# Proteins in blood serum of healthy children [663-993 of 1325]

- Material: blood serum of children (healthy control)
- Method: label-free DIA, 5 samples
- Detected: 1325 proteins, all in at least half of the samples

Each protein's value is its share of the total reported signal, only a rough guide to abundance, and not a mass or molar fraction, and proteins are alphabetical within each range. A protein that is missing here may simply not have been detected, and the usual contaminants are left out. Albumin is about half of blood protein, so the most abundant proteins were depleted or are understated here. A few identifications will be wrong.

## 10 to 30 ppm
Symbol	Protein
A2ML1	Alpha-2-macroglobulin-like protein 1
ABR	Active breakpoint cluster region-related protein
ACIN1	Apoptotic chromatin condensation inducer in the nucleus
ACOT7	Cytosolic acyl coenzyme A thioester hydrolase
ACSL1	Long-chain-fatty-acid--CoA ligase 1
ACSL4	Long-chain-fatty-acid--CoA ligase 4
ACTN1	Alpha-actinin-1
ACTN4	Alpha-actinin-4
ACYP2	Acylphosphatase-2
ADD1	Alpha-adducin
ADD3	Gamma-adducin
ALDOB	Fructose-bisphosphate aldolase B
ALYREF	THO complex subunit 4
AMBP	Protein AMBP
ANK1	Ankyrin-1
ANKS1A	Ankyrin repeat and SAM domain-containing protein 1A
ANTXR2	Anthrax toxin receptor 2
AP2M1	AP-2 complex subunit mu
AP3B1	AP-3 complex subunit beta-1
APP	Amyloid-beta precursor protein
ARHGAP15	Rho GTPase-activating protein 15
ARHGAP6	Rho GTPase-activating protein 6
ARL15	ADP-ribosylation factor-like protein 15
ARPC1B	Actin-related protein 2/3 complex subunit 1B
ARPC2	Actin-related protein 2/3 complex subunit 2
ARPC5	Actin-related protein 2/3 complex subunit 5
ASAP2	Arf-GAP with SH3 domain, ANK repeat and PH domain-containing protein 2
ASL	Argininosuccinate lyase
ASPH	Aspartyl/asparaginyl beta-hydroxylase
ATP5F1A	ATP synthase F(1) complex subunit alpha, mitochondrial
ATP5IF1	ATPase inhibitor, mitochondrial
BDNF	Neurotrophic factor BDNF precursor form
BLVRA	Biliverdin reductase A
BLVRB	Flavin reductase (NADPH)
BNIP2	BCL2/adenovirus E1B 19 kDa protein-interacting protein 2
BOD1L1	Biorientation of chromosomes in cell division protein 1-like 1
BTK	Tyrosine-protein kinase BTK
CAPN1	Calpain-1 catalytic subunit
CBR1	Carbonyl reductase [NADPH] 1
CC2D1B	Coiled-coil and C2 domain-containing protein 1B
CCDC88C	Protein Daple
CCL16	C-C motif chemokine 16
CCL5	C-C motif chemokine 5
CCT2	T-complex protein 1 subunit beta
CCT4	T-complex protein 1 subunit delta
CD5L	CD5 antigen-like
CDC42BPB	Serine/threonine-protein kinase MRCK beta
CEP170	Centrosomal protein of 170 kDa
CHGB	Secretogranin-1
CHID1	Chitinase domain-containing protein 1
CHMP2A	Charged multivesicular body protein 2a
CHMP4B	Charged multivesicular body protein 4b
CHMP5	Charged multivesicular body protein 5
CHORDC1	Cysteine and histidine-rich domain-containing protein 1
CILP	Cartilage intermediate layer protein 1
CLASP1	CLIP-associating protein 1
CLASP2	CLIP-associating protein 2
CLC	Galectin-10
CLIC4	Chloride intracellular channel protein 4
CLIP1	CAP-Gly domain-containing linker protein 1
CLSTN1	Calsyntenin-1
CLTC	Clathrin heavy chain 1
COL11A1	Collagen alpha-1(XI) chain
COL12A1	Collagen alpha-1(XII) chain
COL14A1	Collagen alpha-1(XIV) chain
COL4A2	Collagen alpha-2(IV) chain
COL6A2	Collagen alpha-2(VI) chain
COLEC11	Collectin-11
CPNE3	Copine-3
CRISP3	Cysteine-rich secretory protein 3
CRTAC1	Cartilage acidic protein 1
CRYZ	Quinone oxidoreductase
CST7	Cystatin-F
CTRB1/CTRB2	Chymotrypsinogen B
CTSG	Cathepsin G
DAP	Death-associated protein 1
DAPP1	Dual adapter for phosphotyrosine and 3-phosphotyrosine and 3-phosphoinositide
DAZAP1	DAZ-associated protein 1
DBI	Acyl-CoA-binding protein
DEK	Protein DEK
DIAPH1	Protein diaphanous homolog 1
DNAJB1	DnaJ homolog subfamily B member 1
DNAJC1	DnaJ homolog subfamily C member 1
DNAJC6	Auxilin
DNAJC9	DnaJ homolog subfamily C member 9
DNM1L	Dynamin-1-like protein
DNM2	Dynamin-2
DYNC1H1	Cytoplasmic dynein 1 heavy chain 1
DYSF	Dysferlin
EEF1B2	Elongation factor 1-beta
EHD4	EH domain-containing protein 4
EIF1B/EIF1	Eukaryotic translation initiation factor 1b
EIF2A	Eukaryotic translation initiation factor 2A
EIF3J	Eukaryotic translation initiation factor 3 subunit J
EIF4A1	Eukaryotic initiation factor 4A-I
ELAVL1	ELAV-like protein 1
EMD	Emerin
EML4	Echinoderm microtubule-associated protein-like 4
EPN1	Epsin-1
EPRS1	Bifunctional glutamate/proline--tRNA ligase
EPS15	Epidermal growth factor receptor substrate 15
EPS15L1	Epidermal growth factor receptor substrate 15-like 1
ETF1	Eukaryotic peptide chain release factor subunit 1
ETFA	Electron transfer flavoprotein subunit alpha, mitochondrial
EWSR1	RNA-binding protein EWS
F12	Coagulation factor XII
FCGBP	IgGFc-binding protein
FKBP1B	Peptidyl-prolyl cis-trans isomerase FKBP1B
FKBP5	Peptidyl-prolyl cis-trans isomerase FKBP5
FMNL1	Formin-like protein 1
FNBP1L	Formin-binding protein 1-like
FSTL1	Follistatin-related protein 1
FUBP1	Far upstream element-binding protein 1
GAK	Cyclin-G-associated kinase
GALNT2	Polypeptide N-acetylgalactosaminyltransferase 2
GGA3	ADP-ribosylation factor-binding protein GGA3
GINM1	Glycoprotein integral membrane protein 1
GIT1	ARF GTPase-activating protein GIT1
GMPR	GMP reductase 1
GNAI3/GNAI1	Guanine nucleotide-binding protein G(i) subunit alpha-3
GP2	Pancreatic secretory granule membrane major glycoprotein GP2
GPI	Glucose-6-phosphate isomerase
GRB2	Growth factor receptor-bound protein 2
GRK6	G protein-coupled receptor kinase 6
GSDMA	Gasdermin-A
GSPT1	Eukaryotic peptide chain release factor GTP-binding subunit ERF3A
GSR	Glutathione reductase, mitochondrial
GSTK1	Glutathione S-transferase kappa 1
GSTO1	Glutathione S-transferase omega-1
GSTP1	Glutathione S-transferase P
H1-0	Histone H1.0
H1-10	Histone H1.10
H3C1/H3-3A/H3C15	Histone H3.1
HDLBP	Vigilin
HERC1	Probable E3 ubiquitin-protein ligase HERC1
HMGA1	High mobility group protein HMG-I/HMG-Y
HMGB3	High mobility group protein B3
HNRNPAB	Heterogeneous nuclear ribonucleoprotein A/B
HNRNPR	Heterogeneous nuclear ribonucleoprotein R
HSPD1	60 kDa heat shock protein, mitochondrial
HSPH1	Heat shock protein 105 kDa
ICAM2	Intercellular adhesion molecule 2
IFI16	Gamma-interferon-inducible protein 16
IFIT5	Interferon-induced protein with tetratricopeptide repeats 5
IGFALS	Insulin-like growth factor-binding protein complex acid labile subunit
IGFBP4	Insulin-like growth factor-binding protein 4
IGFBP5	Insulin-like growth factor-binding protein 5
IGLV3-9	Immunoglobulin lambda variable 3-9
IGLV7-46	Immunoglobulin lambda variable 7-46
IGLV8-61	Immunoglobulin lambda variable 8-61
IKBKG	NF-kappa-B essential modulator
IL16	Pro-interleukin-16
ILK	Scaffold protein ILK
ITGB1	Integrin beta-1
ITPKB	Inositol-trisphosphate 3-kinase B
ITSN1	Intersectin-1
ITSN2	Intersectin-2
JPT2	Jupiter microtubule associated homolog 2
KHSRP	Far upstream element-binding protein 2
KIF5B	Kinesin-1 heavy chain
KLC1	Kinesin light chain 1
LARS1	Leucine--tRNA ligase, cytoplasmic
LBR	Delta(14)-sterol reductase LBR
LGALSL	Galectin-related protein
LIMD2	LIM domain-containing protein 2
LIMS1	LIM and senescent cell antigen-like-containing domain protein 1
LMNB1	Lamin-B1
LMNB2	Lamin-B2
LRG1	Leucine-rich alpha-2-glycoprotein
LRRFIP1	Leucine-rich repeat flightless-interacting protein 1
LTA4H	Leukotriene A-4 hydrolase
LYN	Tyrosine-protein kinase Lyn
LYPLAL1	Lysophospholipase-like protein 1
LZIC	Protein LZIC
MAN1A2	Mannosyl-oligosaccharide 1,2-alpha-mannosidase IB
MAN2A1	Alpha-mannosidase 2
MAP4	Microtubule-associated protein 4
MAPRE2	Microtubule-associated protein RP/EB family member 2
MARCKSL1	MARCKS-related protein
MCTP1	Multiple C2 and transmembrane domain-containing protein 1
MCTS1	Malignant T-cell-amplified sequence 1
MDH2	Malate dehydrogenase, mitochondrial
MECP2	Methyl-CpG-binding protein 2
METAP1	Methionine aminopeptidase 1
METAP2	Methionine aminopeptidase 2
MINPP1	Multiple inositol polyphosphate phosphatase 1
MMP1	Interstitial collagenase
MMP3	Stromelysin-1
MMP9	Matrix metalloproteinase-9
MTHFD1	C-1-tetrahydrofolate synthase, cytoplasmic
MYL6	Myosin light polypeptide 6
NANS	N-acetylneuraminate-9-phosphate synthase
NAP1L4	Nucleosome assembly protein 1-like 4
NAPA	Alpha-soluble NSF attachment protein
NCAM1	Neural cell adhesion molecule 1
NIBAN1	Protein Niban 1
NOP58	Nucleolar protein 58
NRN1	Neuritin
NSF	Vesicle-fusing ATPase
NSFL1C	NSFL1 cofactor p47
NUCB1	Nucleobindin-1
OLA1	Obg-like ATPase 1
OXSR1	Serine/threonine-protein kinase OSR1
P0DOX3	Immunoglobulin delta heavy chain
P4HB	Protein disulfide-isomerase
PARD3	Partitioning defective 3 homolog
PARP1	Poly [ADP-ribose] polymerase 1
PARP14	Protein mono-ADP-ribosyltransferase PARP14
PDCD6IP	Programmed cell death 6-interacting protein
PDGFA	Platelet-derived growth factor subunit A
PDIA5	Protein disulfide-isomerase A5
PDLIM5	PDZ and LIM domain protein 5
PFDN1	Prefoldin subunit 1
PGD	6-phosphogluconate dehydrogenase, decarboxylating
PGM1	Phosphoglucomutase-1
PIN1	Peptidyl-prolyl cis-trans isomerase NIMA-interacting 1
PIN4	Peptidyl-prolyl cis-trans isomerase NIMA-interacting 4
PLA2G7	Platelet-activating factor acetylhydrolase
PLAA	Phospholipase A-2-activating protein
PLPBP	Pyridoxal phosphate homeostasis protein
PMM2	Phosphomannomutase 2
POF1B	Protein POF1B
PPID	Peptidyl-prolyl cis-trans isomerase D
PPP1R2/PPP1R2B	Protein phosphatase inhibitor 2
PPP2R1A	Serine/threonine-protein phosphatase 2A 65 kDa regulatory subunit A alpha isoform
PRDX1	Peroxiredoxin-1
PRKAR1A	cAMP-dependent protein kinase type I-alpha regulatory subunit
PRKCD	Protein kinase C delta type
PROC	Vitamin K-dependent protein C
PRRC2C	Protein PRRC2C
PSAP	Prosaposin
PSMA3	Proteasome subunit alpha type-3
PSMA5	Proteasome subunit alpha type-5
PSMA6	Proteasome subunit alpha type-6
PSMC2	26S proteasome regulatory subunit 7
PSMD10	26S proteasome non-ATPase regulatory subunit 10
PSTPIP2	Proline-serine-threonine phosphatase-interacting protein 2
PTK2B	Protein-tyrosine kinase 2-beta
PTPN11	Tyrosine-protein phosphatase non-receptor type 11
PVALB	Parvalbumin alpha
PYM1	Partner of Y14 and mago
PZP	Pregnancy zone protein
RAB14	Ras-related protein Rab-14
RAB5B	Ras-related protein Rab-5B
RAB5C	Ras-related protein Rab-5C
RAB8A	Ras-related protein Rab-8A
RAD23A	UV excision repair protein RAD23 homolog A
RALB	Ras-related protein Ral-B
RALY	RNA-binding protein Raly
RELN	Reelin
RHOG	Rho-related GTP-binding protein RhoG
RNASE4	Ribonuclease 4
ROCK1	Rho-associated protein kinase 1
RPA1	Replication protein A 70 kDa DNA-binding subunit
RPAP3	RNA polymerase II-associated protein 3
RPL10A	Large ribosomal subunit protein uL1
RPL7A	Large ribosomal subunit protein eL8
RPLP0/RPLP0P6	Large ribosomal subunit protein uL10
RPS10	Small ribosomal subunit protein eS10
RPS15	Small ribosomal subunit protein uS19
RRBP1	Ribosome-binding protein 1
RTN1	Reticulon-1
SARNP	SAP domain-containing ribonucleoprotein
SCG2	Secretogranin-2
SCG3	Secretogranin-3
SCGB2A1	Mammaglobin-B
SEC22B	Vesicle-trafficking protein SEC22b
SELENBP1	Methanethiol oxidase
SEPTIN2	Septin-2
SEPTIN9	Septin-9
SERBP1	SERPINE1 mRNA-binding protein 1
SERPINB5	Serpin B5
SERPINB6	Serpin B6
SERPINE1	Plasminogen activator inhibitor 1
SERPINH1	Serpin H1
SF3B2	Splicing factor 3B subunit 2
SH3GL1	Endophilin-A2
SH3PXD2A	SH3 and PX domain-containing protein 2A
SIL1	Nucleotide exchange factor SIL1
SLC25A5	ADP/ATP translocase 2
SLC27A4	Long-chain fatty acid transport protein 4
SLC38A10	Solute carrier family 38 member 10
SMAP1	Stromal membrane-associated protein 1
SMTN	Smoothelin
SNRPA1	U2 small nuclear ribonucleoprotein A'
SNX2	Sorting nexin-2
SNX6	Sorting nexin-6
SPINK5	Serine protease inhibitor Kazal-type 5
SPON1	Spondin-1
SPTBN1	Spectrin beta chain, non-erythrocytic 1
STAT1	Signal transducer and activator of transcription 1-alpha/beta
STK4	Serine/threonine-protein kinase 4
STX12	Syntaxin-12
SUGT1	Protein SGT1 homolog
SYNCRIP	Heterogeneous nuclear ribonucleoprotein Q
TAC3	Tachykinin-3
TAOK3	Serine/threonine-protein kinase TAO3
TARS1	Threonine--tRNA ligase 1, cytoplasmic
TFRC	Transferrin receptor protein 1
TGOLN2	Trans-Golgi network integral membrane protein 2
THRAP3	Thyroid hormone receptor-associated protein 3
THY1	Thy-1 membrane glycoprotein
THYN1	Thymocyte nuclear protein 1
TIMP3	Metalloproteinase inhibitor 3
TJP2	Tight junction protein 2
TNC	Tenascin
TNNT3	Troponin T, fast skeletal muscle
TNRC18	Trinucleotide repeat-containing gene 18 protein
TNXB	Tenascin-X
TOLLIP	Toll-interacting protein
TPD52L2	Tumor protein D54
TPM1	Tropomyosin alpha-1 chain
TRIM25	E3 ubiquitin/ISG15 ligase TRIM25
TRIR	Telomerase RNA component interacting RNase
TTC1	Tetratricopeptide repeat protein 1
U2AF2	Splicing factor U2AF 65 kDa subunit
UACA	Uveal autoantigen with coiled-coil domains and ankyrin repeats
UBA1	Ubiquitin-like modifier-activating enzyme 1
UBFD1	Ubiquitin domain-containing protein UBFD1
UBL4A	Ubiquitin-like protein 4A
UBQLN1	Ubiquilin-1
USO1	General vesicular transport factor p115
UTRN	Utrophin
UXS1	UDP-glucuronic acid decarboxylase 1
VCAM1	Vascular cell adhesion protein 1
VCPIP1	Deubiquitinating protein VCPIP1
VPS4B	Vacuolar protein sorting-associated protein 4B
VRK1	Serine/threonine-protein kinase VRK1
VWF	von Willebrand factor
YWHAQ	14-3-3 protein theta
ZG16	Zymogen granule membrane protein 16